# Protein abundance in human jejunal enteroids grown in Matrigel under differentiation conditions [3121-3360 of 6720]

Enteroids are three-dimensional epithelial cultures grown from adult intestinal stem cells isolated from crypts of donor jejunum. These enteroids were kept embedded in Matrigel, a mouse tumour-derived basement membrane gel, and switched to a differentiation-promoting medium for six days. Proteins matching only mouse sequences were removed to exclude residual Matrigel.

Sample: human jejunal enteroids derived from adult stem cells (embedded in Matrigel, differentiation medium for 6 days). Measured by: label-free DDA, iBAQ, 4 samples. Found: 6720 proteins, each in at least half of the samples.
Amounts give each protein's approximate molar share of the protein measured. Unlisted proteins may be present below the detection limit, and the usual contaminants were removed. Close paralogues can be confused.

3121. EXOSC10, Exosome complex component 10 [Q01780] | 19 ppm
3122. Nras, GTPase NRas [P08556] | 19 ppm
3123. SLC17A5, Sialin [Q9NRA2] | 19 ppm
3124. SMARCE1, SWI/SNF-related matrix-associated actin-dependent regulator of chromatin subfamily E member 1 [Q969G3] | 19 ppm
3125. Dctn5, Dynactin subunit 5 [Q9QZB9] | 19 ppm
3126. CZIB, CXXC motif containing zinc binding protein [Q9NWV4] | 19 ppm
3127. ECSIT, Evolutionarily conserved signaling intermediate in Toll pathway, mitochondrial [Q9BQ95] | 19 ppm
3128. KIF13B, Kinesin-like protein KIF13B [Q9NQT8] | 19 ppm
3129. CCDC97, Coiled-coil domain-containing protein 97 [Q96F63] | 19 ppm
3130. DDB2, DNA damage-binding protein 2 [Q92466] | 18 ppm
3131. GATAD2A, Transcriptional repressor p66-alpha [Q86YP4] | 18 ppm
3132. GEMIN2, Gem-associated protein 2 [O14893] | 18 ppm
3133. BABAM2, BRISC and BRCA1-A complex member 2 [Q9NXR7] | 18 ppm
3134. ZFP36L2, mRNA decay activator protein ZFP36L2 [P47974] | 18 ppm
3135. VAC14, Protein VAC14 homolog [Q08AM6] | 18 ppm
3136. EXOSC5, Exosome complex component RRP46 [Q9NQT4] | 18 ppm
3137. QSOX2, Sulfhydryl oxidase 2 [Q6ZRP7] | 18 ppm
3138. MYORG, Myogenesis-regulating glycosidase [Q6NSJ0] | 18 ppm
3139. YIPF4, Protein YIPF4 [Q9BSR8] | 18 ppm
3140. MRPS33, Small ribosomal subunit protein mS33 [Q9Y291] | 18 ppm
3141. MRPL28, Large ribosomal subunit protein bL28m [Q13084] | 18 ppm
3142. HDHD2, Haloacid dehalogenase-like hydrolase domain-containing protein 2 [Q9H0R4] | 18 ppm
3143. ATG4B, Cysteine protease ATG4B [Q9Y4P1] | 18 ppm
3144. RABGAP1, Rab GTPase-activating protein 1 [Q9Y3P9] | 18 ppm
3145. ABAT, 4-aminobutyrate aminotransferase, mitochondrial [P80404] | 18 ppm
3146. SLC39A14, Metal cation symporter ZIP14 [Q15043] | 18 ppm
3147. RBPMS, RNA-binding protein with multiple splicing [Q93062] | 18 ppm
3148. MOB4, MOB-like protein phocein [Q9Y3A3] | 18 ppm
3149. RPL22L1, Ribosomal protein eL22-like [Q6P5R6] | 18 ppm
3150. EEA1, Early endosome antigen 1 [Q15075] | 18 ppm
3151. SNF8, Vacuolar-sorting protein SNF8 [Q96H20] | 18 ppm
3152. GOLT1A, Vesicle transport protein GOT1A [Q6ZVE7] | 18 ppm
3153. Naa20, N-alpha-acetyltransferase 20 [P61600] | 18 ppm
3154. RPP25L, Ribonuclease P protein subunit p25-like protein [Q8N5L8] | 18 ppm
3155. CARD10, Caspase recruitment domain-containing protein 10 [Q9BWT7] | 18 ppm
3156. FCSK, L-fucose kinase [Q8N0W3] | 18 ppm
3157. HGS, Hepatocyte growth factor-regulated tyrosine kinase substrate [O14964] | 18 ppm
3158. OGT, UDP-N-acetylglucosamine--peptide N-acetylglucosaminyltransferase 110 kDa subunit [O15294] | 18 ppm
3159. SQSTM1, Sequestosome-1 [Q13501] | 18 ppm
3160. TMEM14C, Transmembrane protein 14C [Q9P0S9] | 18 ppm
3161. USP39, Ubiquitin carboxyl-terminal hydrolase 39 [Q53GS9] | 18 ppm
3162. AATF, Protein AATF [Q9NY61] | 18 ppm
3163. APOOL, MICOS complex subunit MIC27 [Q6UXV4] | 18 ppm
3164. NAAA, N-acylethanolamine-hydrolyzing acid amidase [Q02083] | 18 ppm
3165. SOD3, Extracellular superoxide dismutase [Cu-Zn] [P08294] | 18 ppm
3166. COMMD3, COMM domain-containing protein 3 [Q9UBI1] | 18 ppm
3167. RAB3GAP2, Rab3 GTPase-activating protein non-catalytic subunit [Q9H2M9] | 18 ppm
3168. G6PC3, Glucose-6-phosphatase 3 [Q9BUM1] | 18 ppm
3169. SEC24D, Protein transport protein Sec24D [O94855] | 18 ppm
3170. PIK3AP1, Phosphoinositide 3-kinase adapter protein 1 [Q6ZUJ8] | 18 ppm
3171. DOCK7, Dedicator of cytokinesis protein 7 [Q96N67] | 18 ppm
3172. MALSU1, Mitochondrial assembly of ribosomal large subunit protein 1 [Q96EH3] | 18 ppm
3173. SLC1A4, Neutral amino acid transporter A [P43007] | 18 ppm
3174. MRPS24, Small ribosomal subunit protein uS3m [Q96EL2] | 18 ppm
3175. PAK1, Serine/threonine-protein kinase PAK 1 [Q13153] | 18 ppm
3176. ARHGEF10L, Rho guanine nucleotide exchange factor 10-like protein [Q9HCE6] | 18 ppm
3177. DAP3, Small ribosomal subunit protein mS29 [P51398] | 18 ppm
3178. TRIM29, Tripartite motif-containing protein 29 [Q14134] | 18 ppm
3179. PIH1D1, PIH1 domain-containing protein 1 [Q9NWS0] | 18 ppm
3180. XPO5, Exportin-5 [Q9HAV4] | 18 ppm
3181. DYM, Dymeclin [Q7RTS9] | 18 ppm
3182. COQ7, NADPH-dependent 3-demethoxyubiquinone 3-hydroxylase, mitochondrial [Q99807] | 18 ppm
3183. WDR37, WD repeat-containing protein 37 [Q9Y2I8] | 18 ppm
3184. NFKBIB, NF-kappa-B inhibitor beta [Q15653] | 18 ppm
3185. ARAF, Serine/threonine-protein kinase A-Raf [P10398] | 18 ppm
3186. GTPBP1, GTP-binding protein 1 [O00178] | 18 ppm
3187. RBM10, RNA-binding protein 10 [P98175] | 18 ppm
3188. POLDIP3, Polymerase delta-interacting protein 3 [Q9BY77] | 18 ppm
3189. RPL7L1, Ribosomal protein uL30-like [Q6DKI1] | 18 ppm
3190. COIL, Coilin [P38432] | 18 ppm
3191. MYO5B, Unconventional myosin-Vb [Q9ULV0] | 18 ppm
3192. TGFB1, Transforming growth factor beta-1 proprotein [P01137] | 18 ppm
3193. COG5, Conserved oligomeric Golgi complex subunit 5 [Q9UP83] | 18 ppm
3194. MPZL2, Myelin protein zero-like protein 2 [O60487] | 18 ppm
3195. SNX9, Sorting nexin-9 [Q9Y5X1] | 18 ppm
3196. DIS3L2, DIS3-like exonuclease 2 [Q8IYB7] | 17 ppm
3197. CAVIN3, Caveolae-associated protein 3 [Q969G5] | 17 ppm
3198. RABEP2, Rab GTPase-binding effector protein 2 [Q9H5N1] | 17 ppm
3199. NOB1, RNA-binding protein NOB1 [Q9ULX3] | 17 ppm
3200. SORT1, Sortilin [Q99523] | 17 ppm
3201. TBC1D4, TBC1 domain family member 4 [O60343] | 17 ppm
3202. PURA, Transcriptional activator protein Pur-alpha [Q00577] | 17 ppm
3203. PCBD2, Pterin-4-alpha-carbinolamine dehydratase 2 [Q9H0N5] | 17 ppm
3204. TBC1D9B, TBC1 domain family member 9B [Q66K14] | 17 ppm
3205. PTP4A2, Protein tyrosine phosphatase type IVA 2 [Q12974] | 17 ppm
3206. CAMLG, Guided entry of tail-anchored proteins factor CAMLG [P49069] | 17 ppm
3207. IGF2R, Cation-independent mannose-6-phosphate receptor [P11717] | 17 ppm
3208. CXorf38, Uncharacterized protein CXorf38 [Q8TB03] | 17 ppm
3209. AQP1, Aquaporin-1 [P29972] | 17 ppm
3210. FHIP1B, FHF complex subunit HOOK-interacting protein 1B [Q8N612] | 17 ppm
3211. CBR4, 3-oxoacyl-[acyl-carrier-protein] reductase [Q8N4T8] | 17 ppm
3212. VAMP8, Vesicle-associated membrane protein 8 [Q9BV40] | 17 ppm
3213. ARPC1A, Actin-related protein 2/3 complex subunit 1A [Q92747] | 17 ppm
3214. TEX10, Testis-expressed protein 10 [Q9NXF1] | 17 ppm
3215. NDUFC1, NADH dehydrogenase [ubiquinone] 1 subunit C1, mitochondrial [O43677] | 17 ppm
3216. CTNNBL1, Beta-catenin-like protein 1 [Q8WYA6] | 17 ppm
3217. UBXN6, UBX domain-containing protein 6 [Q9BZV1] | 17 ppm
3218. HEMK2, Methyltransferase HEMK2 [Q9Y5N5] | 17 ppm
3219. Ythdf3, YTH domain-containing family protein 3 [Q8BYK6] | 17 ppm
3220. ATP5IF1, ATPase inhibitor, mitochondrial [Q9UII2] | 17 ppm
3221. SON, Protein SON [P18583] | 17 ppm
3222. TLCD4, TLC domain-containing protein 4 [Q96MV1] | 17 ppm
3223. RBBP9, Serine hydrolase RBBP9 [O75884] | 17 ppm
3224. MGAM2, Probable maltase-glucoamylase 2 [Q2M2H8] | 17 ppm
3225. CDK17, Cyclin-dependent kinase 17 [Q00537] | 17 ppm
3226. HBS1L, HBS1-like protein [Q9Y450] | 17 ppm
3227. MGLL, Monoglyceride lipase [Q99685] | 17 ppm
3228. ERN2, Serine/threonine-protein kinase/endoribonuclease IRE2 [Q76MJ5] | 17 ppm
3229. VWA8, von Willebrand factor A domain-containing protein 8 [A3KMH1] | 17 ppm
3230. STX12, Syntaxin-12 [Q86Y82] | 17 ppm
3231. SRP19, Signal recognition particle 19 kDa protein [P09132] | 17 ppm
3232. PUS1, Pseudouridylate synthase 1 homolog [Q9Y606] | 17 ppm
3233. ACTR10, Actin-related protein 10 [Q9NZ32] | 17 ppm
3234. SMC1A, Structural maintenance of chromosomes protein 1A [Q14683] | 17 ppm
3235. PET100, Protein PET100 homolog, mitochondrial [P0DJ07] | 17 ppm
3236. HDDC3, Guanosine-3',5'-bis(diphosphate) 3'-pyrophosphohydrolase MESH1 [Q8N4P3] | 17 ppm
3237. BCKDK, Branched-chain alpha-ketoacid dehydrogenase kinase [O14874] | 17 ppm
3238. GIT1, ARF GTPase-activating protein GIT1 [Q9Y2X7] | 17 ppm
3239. CPSF2, Cleavage and polyadenylation specificity factor subunit 2 [Q9P2I0] | 17 ppm
3240. OAS3, 2'-5'-oligoadenylate synthase 3 [Q9Y6K5] | 17 ppm
3241. BUD23, 18S rRNA (guanine-N(7))-methyltransferase [O43709] | 17 ppm
3242. FKBP8, Peptidyl-prolyl cis-trans isomerase FKBP8 [Q14318] | 17 ppm
3243. MNAT1, CDK-activating kinase assembly factor MAT1 [P51948] | 17 ppm
3244. GINS4, DNA replication complex GINS protein SLD5 [Q9BRT9] | 17 ppm
3245. GSDMB, Gasdermin-B [Q8TAX9] | 17 ppm
3246. Fam50a, Protein FAM50A [Q9WV03] | 17 ppm
3247. AAGAB, Alpha- and gamma-adaptin-binding protein p34 [Q6PD74] | 17 ppm
3248. CYP20A1, Cytochrome P450 20A1 [Q6UW02] | 17 ppm
3249. SLC31A1, High affinity copper uptake protein 1 [O15431] | 17 ppm
3250. CHMP2A, Charged multivesicular body protein 2a [O43633] | 17 ppm
3251. CTPS2, CTP synthase 2 [Q9NRF8] | 16 ppm
3252. CLU, Clusterin [P10909] | 16 ppm
3253. PTPN23, Tyrosine-protein phosphatase non-receptor type 23 [Q9H3S7] | 16 ppm
3254. EXOSC1, Exosome complex component CSL4 [Q9Y3B2] | 16 ppm
3255. PRKAR1A, cAMP-dependent protein kinase type I-alpha regulatory subunit [P10644] | 16 ppm
3256. RTL8C/RTL8A/RTL8B, Retrotransposon Gag-like protein 8C [A6ZKI3] | 16 ppm
3257. Ube2h, Ubiquitin-conjugating enzyme E2 H [P62257] | 16 ppm
3258. SCLY, Selenocysteine lyase [Q96I15] | 16 ppm
3259. PEG10, Retrotransposon-derived protein PEG10 [Q86TG7] | 16 ppm
3260. OGA, Protein O-GlcNAcase [O60502] | 16 ppm
3261. MCL1, Induced myeloid leukemia cell differentiation protein Mcl-1 [Q07820] | 16 ppm
3262. UBE2O, (E3-independent) E2 ubiquitin-conjugating enzyme [Q9C0C9] | 16 ppm
3263. SLC41A3, Solute carrier family 41 member 3 [Q96GZ6] | 16 ppm
3264. DIMT1, Dimethyladenosine transferase [Q9UNQ2] | 16 ppm
3265. LIPE, Hormone-sensitive lipase [Q05469] | 16 ppm
3266. NARS2, Asparaginyl-tRNA synthetase [Q96I59] | 16 ppm
3267. WDR11, WD repeat-containing protein 11 [Q9BZH6] | 16 ppm
3268. Dpysl4, Dihydropyrimidinase-related protein 4 [O35098] | 16 ppm
3269. TRAM1, Translocating chain-associated membrane protein 1 [Q15629] | 16 ppm
3270. NUDT9, ADP-ribose pyrophosphatase, mitochondrial [Q9BW91] | 16 ppm
3271. EML1, Echinoderm microtubule-associated protein-like 1 [O00423] | 16 ppm
3272. KCTD14, BTB/POZ domain-containing protein KCTD14 [Q9BQ13] | 16 ppm
3273. NAA25, N-alpha-acetyltransferase 25, NatB auxiliary subunit [Q14CX7] | 16 ppm
3274. TIMM8A, Mitochondrial import inner membrane translocase subunit Tim8 A [O60220] | 16 ppm
3275. RANBP2, E3 SUMO-protein ligase RanBP2 [P49792] | 16 ppm
3276. RUSF1, RUS family member 1 [Q96GQ5] | 16 ppm
3277. EFL1, Elongation factor-like GTPase 1 [Q7Z2Z2] | 16 ppm
3278. SPG21, Maspardin [Q9NZD8] | 16 ppm
3279. Polr2b, DNA-directed RNA polymerase II subunit RPB2 [Q8CFI7] | 16 ppm
3280. GCHFR, GTP cyclohydrolase 1 feedback regulatory protein [P30047] | 16 ppm
3281. CDC42BPB, Serine/threonine-protein kinase MRCK beta [Q9Y5S2] | 16 ppm
3282. KPNA4, Importin subunit alpha-3 [O00629] | 16 ppm
3283. MTARC1, Mitochondrial amidoxime-reducing component 1 [Q5VT66] | 16 ppm
3284. PPP6R2, Serine/threonine-protein phosphatase 6 regulatory subunit 2 [O75170] | 16 ppm
3285. GPR89A/GPR89B, Golgi pH regulator A [B7ZAQ6] | 16 ppm
3286. DNAJC8, DnaJ homolog subfamily C member 8 [O75937] | 16 ppm
3287. CDC42BPG, Serine/threonine-protein kinase MRCK gamma [Q6DT37] | 16 ppm
3288. SMPD4, Sphingomyelin phosphodiesterase 4 [Q9NXE4] | 16 ppm
3289. CMC1, COX assembly mitochondrial protein homolog [Q7Z7K0] | 16 ppm
3290. TYMS, Thymidylate synthase [P04818] | 16 ppm
3291. PWP2, Periodic tryptophan protein 2 homolog [Q15269] | 16 ppm
3292. SH2D3A, SH2 domain-containing protein 3A [Q9BRG2] | 16 ppm
3293. SNAP29, Synaptosomal-associated protein 29 [O95721] | 16 ppm
3294. SCAMP1, Secretory carrier-associated membrane protein 1 [O15126] | 16 ppm
3295. BAIAP2L1, BAR/IMD domain-containing adapter protein 2-like 1 [Q9UHR4] | 16 ppm
3296. ADAM9, Disintegrin and metalloproteinase domain-containing protein 9 [Q13443] | 16 ppm
3297. LAMC2, Laminin subunit gamma-2 [Q13753] | 16 ppm
3298. HEATR1, HEAT repeat-containing protein 1 [Q9H583] | 16 ppm
3299. NELFE, Negative elongation factor E [P18615] | 16 ppm
3300. PEX14, Peroxisomal membrane protein PEX14 [O75381] | 16 ppm
3301. PLIN2, Perilipin-2 [Q99541] | 16 ppm
3302. CREB1, Cyclic AMP-responsive element-binding protein 1 [P16220] | 16 ppm
3303. CHCHD4, Mitochondrial intermembrane space import and assembly protein 40 [Q8N4Q1] | 16 ppm
3304. PPM1A, Protein phosphatase 1A [P35813] | 16 ppm
3305. SRR, Serine racemase [Q9GZT4] | 16 ppm
3306. Stx3, Syntaxin-3 [Q64704] | 16 ppm
3307. CTU1, Cytoplasmic tRNA 2-thiolation protein 1 [Q7Z7A3] | 16 ppm
3308. PEX19, Peroxisomal biogenesis factor 19 [P40855] | 16 ppm
3309. QRICH1, Transcriptional regulator QRICH1 [Q2TAL8] | 16 ppm
3310. BRAT1, Integrator complex assembly factor BRAT1 [Q6PJG6] | 16 ppm
3311. NUDT16L1, Tudor-interacting repair regulator protein [Q9BRJ7] | 16 ppm
3312. MAP2K6, Dual specificity mitogen-activated protein kinase kinase 6 [P52564] | 16 ppm
3313. PSMD10, 26S proteasome non-ATPase regulatory subunit 10 [O75832] | 16 ppm
3314. MRPS31, Small ribosomal subunit protein mS31 [Q92665] | 16 ppm
3315. RRP15, RRP15-like protein [Q9Y3B9] | 16 ppm
3316. TSC22D4, TSC22 domain family protein 4 [Q9Y3Q8] | 16 ppm
3317. PTPN6, Tyrosine-protein phosphatase non-receptor type 6 [P29350] | 16 ppm
3318. CALML4, Calmodulin-like protein 4 [Q96GE6] | 16 ppm
3319. NAXD, ATP-dependent (S)-NAD(P)H-hydrate dehydratase [Q8IW45] | 16 ppm
3320. GBA2, Non-lysosomal glucosylceramidase [Q9HCG7] | 16 ppm
3321. TNPO2, Transportin-2 [O14787] | 16 ppm
3322. PAFAH2, Platelet-activating factor acetylhydrolase 2, cytoplasmic [Q99487] | 16 ppm
3323. NHLRC2, NHL repeat-containing protein 2 [Q8NBF2] | 16 ppm
3324. ARPIN, Arpin [Q7Z6K5] | 16 ppm
3325. RBM25, RNA-binding protein 25 [P49756] | 16 ppm
3326. TAF9/TAF9B, Transcription initiation factor TFIID subunit 9 [Q16594] | 16 ppm
3327. Timm10, Mitochondrial import inner membrane translocase subunit Tim10 [P62073] | 15 ppm
3328. HDGFL2, Hepatoma-derived growth factor-related protein 2 [Q7Z4V5] | 15 ppm
3329. MET, Hepatocyte growth factor receptor [P08581] | 15 ppm
3330. CHERP, Calcium homeostasis endoplasmic reticulum protein [Q8IWX8] | 15 ppm
3331. CLCN3, H(+)/Cl(-) exchange transporter 3 [P51790] | 15 ppm
3332. GGA1, ADP-ribosylation factor-binding protein GGA1 [Q9UJY5] | 15 ppm
3333. TANK, TRAF family member-associated NF-kappa-B activator [Q92844] | 15 ppm
3334. TIMM29, Mitochondrial import inner membrane translocase subunit Tim29 [Q9BSF4] | 15 ppm
3335. GDAP1, Ganglioside-induced differentiation-associated protein 1 [Q8TB36] | 15 ppm
3336. PON2, Serum paraoxonase/arylesterase 2 [Q15165] | 15 ppm
3337. PTPMT1, Phosphatidylglycerophosphatase and protein-tyrosine phosphatase 1 [Q8WUK0] | 15 ppm
3338. YRDC, Threonylcarbamoyl-AMP synthase [Q86U90] | 15 ppm
3339. IGHV3-9, Immunoglobulin heavy variable 3-9 [P01782] | 15 ppm
3340. NOXO1, NADPH oxidase organizer 1 [Q8NFA2] | 15 ppm
3341. TRMT1, tRNA (guanine(26)-N(2))-dimethyltransferase [Q9NXH9] | 15 ppm
3342. CCNK, Cyclin-K [O75909] | 15 ppm
3343. CDKN2AIP, CDKN2A-interacting protein [Q9NXV6] | 15 ppm
3344. PLEKHF1, Pleckstrin homology domain-containing family F member 1 [Q96S99] | 15 ppm
3345. PLRG1, Pleiotropic regulator 1 [O43660] | 15 ppm
3346. SPAG7, Sperm-associated antigen 7 [O75391] | 15 ppm
3347. MRPL46, Large ribosomal subunit protein mL46 [Q9H2W6] | 15 ppm
3348. TMEM102, Transmembrane protein 102 [Q8N9M5] | 15 ppm
3349. ITPK1, Inositol-tetrakisphosphate 1-kinase [Q13572] | 15 ppm
3350. SAP30BP, SAP30-binding protein [Q9UHR5] | 15 ppm
3351. PCSK9, Proprotein convertase subtilisin/kexin type 9 [Q8NBP7] | 15 ppm
3352. CGGBP1, CGG triplet repeat-binding protein 1 [Q9UFW8] | 15 ppm
3353. ARHGAP18, Rho GTPase-activating protein 18 [Q8N392] | 15 ppm
3354. CYBC1, Cytochrome b-245 chaperone 1 [Q9BQA9] | 15 ppm
3355. SLC15A4, Solute carrier family 15 member 4 [Q8N697] | 15 ppm
3356. DPYSL3, Dihydropyrimidinase-related protein 3 [Q14195] | 15 ppm
3357. Polr2k, DNA-directed RNA polymerases I, II, and III subunit RPABC4 [Q63871] | 15 ppm
3358. IL18, Interleukin-18 [Q14116] | 15 ppm
3359. LARS2, Leucine--tRNA ligase, mitochondrial [Q15031] | 15 ppm
3360. CRELD2, Protein disulfide isomerase CRELD2 [Q6UXH1] | 15 ppm